## rplC Large ribosomal subunit protein uL3 in Pseudomonas aeruginosa

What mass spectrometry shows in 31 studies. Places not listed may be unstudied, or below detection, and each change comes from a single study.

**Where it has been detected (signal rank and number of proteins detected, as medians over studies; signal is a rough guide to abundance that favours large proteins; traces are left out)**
- intracellular in epithelial cells (Pseudomonas aeruginosa with Homo sapiens)  rank 19 of 4200 (1 study)
- cultured cells (Pseudomonas aeruginosa with Pseudomonas phage phiKZ)  rank 31 of 3000 (2 studies, 30 to 32)
- cultured cells (Pseudomonas aeruginosa with Pseudomonas phage WCHPA-P1)  rank 35 of 3400 (1 study)
- cultured cells  rank 65 of 2400 (23 studies, middle half 32 to 130)

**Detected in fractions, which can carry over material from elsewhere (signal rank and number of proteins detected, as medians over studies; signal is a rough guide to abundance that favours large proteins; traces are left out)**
- cultured cells, soluble fraction  rank 54 of 2200 (1 study)
- cultured cells, extracellular vesicles  rank 48 of 1500 (2 studies, 20 to 75)
- cultured cells, membranes  rank 58 of 2000 (2 studies, 57 to 58)
- cultured cells, cell surface  rank 150 of 930 (1 study)
- cultured cells, polyphosphate granule-enriched pellet  rank 200 of 720 (1 study)

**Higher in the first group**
- oxaborole-resistant mutant 5 vs wild type [Pseudomonas aeruginosa cultured in LB medium to early stationary phase]: 2.8× (n=4)
- oxaborole-resistant mutant 7 vs wild type [Pseudomonas aeruginosa cultured in LB medium to early stationary phase]: 2.9× (n=4)
- oxaborole-resistant mutant 10 vs wild type [Pseudomonas aeruginosa cultured in LB medium to early stationary phase]: 3.9× (n=4)
- oxaborole-resistant mutant 11 vs wild type [Pseudomonas aeruginosa cultured in LB medium to early stationary phase]: 4× (n=4)
- nutrient-replete growth vs 48 h nitrogen starvation [Pseudomonas aeruginosa UCBPP-PA14 cells in MOPS minimal medium]: 4.5× (n=4)

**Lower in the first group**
- 10 h vs 1 h of growth [Pseudomonas aeruginosa PA14 liquid cultures]: 1.6× (n=4)